**Effect of the PIPKIγ inhibitor UNC3230 on PI(4,5)P2 species in cultured embryonic mouse brain hemispheres**

Embryonic day 12.5 mouse brain hemispheres were cultured for 24 hours with the PIPKIγ inhibitor UNC3230 or with DMSO vehicle. PIPKIγ is the main brain PI4P 5-kinase, the enzyme that converts PI4P into PI(4,5)P2. PI(4,5)P2 molecular species were measured by supercritical fluid chromatography with targeted tandem mass spectrometry.

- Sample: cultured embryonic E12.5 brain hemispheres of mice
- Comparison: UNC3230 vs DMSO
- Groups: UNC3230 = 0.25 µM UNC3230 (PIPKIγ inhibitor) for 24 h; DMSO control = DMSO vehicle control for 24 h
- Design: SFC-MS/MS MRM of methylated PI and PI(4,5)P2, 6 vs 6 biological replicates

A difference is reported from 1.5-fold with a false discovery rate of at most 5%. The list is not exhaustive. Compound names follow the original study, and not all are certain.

Of 21 compounds compared, none was higher and 1 lower in “UNC3230” than in “DMSO control”.

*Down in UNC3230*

| molecule | factor |
| --- | --- |
| PIP2 38:3 | 1.6× |

PI(4,5)P2 38:3 fell significantly, by about 1.6-fold. A 38:3 species would include 18:0/20:3 if the trienoic chain is Mead acid, but summed compositions cannot confirm the acyl chains. PI4P 5-kinases are reported to prefer polyunsaturated, arachidonoyl-type substrates.